Saccharomyces cerevisiae CEX1 (Cytoplasmic export protein 1)

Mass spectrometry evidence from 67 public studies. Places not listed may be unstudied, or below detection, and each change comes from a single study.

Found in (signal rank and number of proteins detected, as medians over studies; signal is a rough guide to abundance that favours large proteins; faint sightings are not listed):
• cultured cells	rank 1500 of 3400 (59 studies, middle half 1200 to 1700)
• meiotic cells	rank 1800 of 2600 (1 study)

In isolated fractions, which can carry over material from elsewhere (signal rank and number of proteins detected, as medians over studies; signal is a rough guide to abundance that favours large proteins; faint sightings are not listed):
• cultured cells, ribosomes	rank 400 of 1900 (1 study)
• cultured cells, chromatin	rank 1300 of 4600 (1 study)

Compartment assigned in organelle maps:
• cytosol	yeast cells

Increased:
• Zeocin vs untreated, in wild-type cells, in chromatin fraction of alpha-factor G1-arrested Saccharomyces cerevisiae cells: 1.4-fold (n=3)
• 41°C for 4 h vs 25°C, in wild-type, in Saccharomyces cerevisiae BY4741 cells grown in YPD: 1.9-fold (n=3)

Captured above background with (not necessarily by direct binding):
• GFP-Sgt1 pull-down vs GFP alone, at 30 °C, in anti-GFP pull-downs from Saccharomyces cerevisiae cells expressing GFP or GFP-Sgt1: 2.2-fold (n=4)
• GFP-Sgt1 pull-down vs GFP alone, after heat shock at 42 °C for 30 min, in anti-GFP pull-downs from Saccharomyces cerevisiae cells expressing GFP or GFP-Sgt1: 2.5-fold (n=4)
• eGFP-Atg8 pull-down (wild-type Ede1) vs untagged control, in anti-GFP pull-downs from rapamycin-treated Saccharomyces cerevisiae cells: 24-fold (n=4)
• eGFP-Atg8 pull-down (Ede1 AIM mutant) vs untagged control, in anti-GFP pull-downs from rapamycin-treated Saccharomyces cerevisiae cells: 31-fold (n=4)
• eGFP-Atg8 pull-down vs untagged control, in anti-GFP pull-downs from rapamycin-treated Saccharomyces cerevisiae cells: 7-fold (n=4)
• His-Hsc82 pull-down vs untagged strain pull-down, in cobalt-affinity pull-downs from UV-irradiated Saccharomyces cerevisiae W303 cells: 3.9-fold (n=3)
• His-Hsp90-Bpa pull-down vs untagged strain pull-down, in cobalt-affinity pull-downs from UV-irradiated Saccharomyces cerevisiae W303 cells: 4-fold (n=3)
• V5-Pdr3 pull-down vs untagged control, both under import stress, in anti-V5 pull-downs of V5-Pdr3 from W303 yeast cells vs anti-V5 pull-downs from W303 yeast cells (no V5 tag control): 7.5-fold (n=2)

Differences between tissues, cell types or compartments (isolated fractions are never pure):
• pellet vs supernatant fraction, unstressed, in high-speed sedimentation fractions of cross-linked lysate of Saccharomyces cerevisiae cells expressing Myc-tagged Tpk3: 1.7-fold higher (n=3)
• Elo3-isolated ER membranes vs whole cell lysate, in Saccharomyces cerevisiae cells expressing Elo3 bait grown in SCD complete medium: 2.1-fold higher (n=3)
• Rtn1-isolated ER membranes vs whole cell lysate, in Saccharomyces cerevisiae cells expressing Rtn1 bait grown in SCD complete medium: 2.2-fold higher (n=3)

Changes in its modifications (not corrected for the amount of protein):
• S696 phosphorylation (Q12453): nitrogen starvation vs exponential growth, wild type, in Saccharomyces cerevisiae wild-type cells grown in synthetic dextrose complete medium: 2-fold lower (n=6)